RPT4B – 26S proteasome regulatory subunit S10B homolog B in Arabidopsis thaliana

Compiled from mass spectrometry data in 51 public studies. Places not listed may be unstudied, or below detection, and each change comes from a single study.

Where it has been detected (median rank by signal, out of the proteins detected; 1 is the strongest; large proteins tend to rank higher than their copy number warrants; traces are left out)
• embryo | #120 of 1900 (1 study)
• mature pollen | #240 of 3700 (1 study)
• cultured cells | #300 of 3500 (3 studies, 240 to 1900)
• root | #580 of 6600 (5 studies, 410 to 1500)
• seed | #540 of 4600 (2 studies, 530 to 550)
• dry seed | #450 of 2800 (1 study)
• leaf epidermis | #520 of 3700 (1 study)
• rosette | #590 of 4000 (2 studies, 440 to 730)
• shoot | #850 of 5200 (4 studies, 680 to 980)
• seedling | #770 of 4100 (16 studies, middle half 510 to 1300)
• leaf epidermis (Arabidopsis thaliana with Fusarium graminearum) | #730 of 3600 (1 study)
• seedling (Arabidopsis thaliana with Actinacidiphila cocklensis) | #670 of 2400 (1 study)
• seedling (Arabidopsis thaliana with Actinacidiphila bryophytorum) | #710 of 2400 (1 study)
• whole plant | #1100 of 4600 (5 studies, 700 to 3800)
• leaf | #980 of 2500 (5 studies, 670 to 1900)

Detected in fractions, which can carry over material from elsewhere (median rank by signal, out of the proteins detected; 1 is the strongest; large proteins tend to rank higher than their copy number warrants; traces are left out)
• cultured cells, clathrin-coated vesicles | #140 of 3400 (1 study)
• cell suspension culture, soluble fraction | #320 of 6000 (1 study)
• leaf, membranes | #420 of 2600 (1 study)
• cotyledon, soluble fraction | #410 of 1800 (1 study)

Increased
• leaves of Arabidopsis thaliana plants | hypk-1 mutant vs wild type | 1.7× (n=3)
• leaves of Arabidopsis thaliana | amiNAA10 knockdown vs wild type | 1.7× (n=3)

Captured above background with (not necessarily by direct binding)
• anti-GFP pull-downs from leaves of adult Arabidopsis thaliana plants inoculated with Pseudomonas syringae pv. tomato DC3000 hrcC- | YFP-RH3 pull-down vs untransformed control, Pst DC3000 hrcC- inoculated | 5.5× (n=3)
• anti-GFP pull-downs from leaves of adult Arabidopsis thaliana plants inoculated with Pseudomonas syringae pv. tomato DC3000 (HopZ1a) | YFP-RH3 pull-down vs untransformed control, Pst DC3000 (HopZ1a) inoculated | 5.4× (n=3)
• streptavidin pull-downs from roots of Arabidopsis thaliana seedlings fed biotin | CASP1-TurboID vs plasma membrane TurboID (SYP122) | 5.3× (n=3)
• affinity purifications from Arabidopsis thaliana seedlings | PAG1 pull-down vs untagged Col-0 control, both without ATP | 17× (n=3)
• affinity purifications from Arabidopsis thaliana seedlings | RPT4a pull-down vs untagged Col-0 control, both without ATP | 4× (n=3)
• affinity purifications from Arabidopsis thaliana seedlings | RPT4b pull-down vs untagged Col-0 control, both without ATP | 120× (n=3)
• anti-GFP pull-downs from three-week-old Arabidopsis thaliana plants | SWP73B-YFP pull-down vs YFP-only control | 3.9× (n=6)
• anti-GFP pull-downs from three-week-old Arabidopsis thaliana plants | SWP73A-YFP pull-down vs YFP-only control | 6.2× (n=6)
• anti-GFP pull-downs from three-week-old Arabidopsis thaliana plants | SWI3D-YFP pull-down vs YFP-only control | 4.1× (n=3)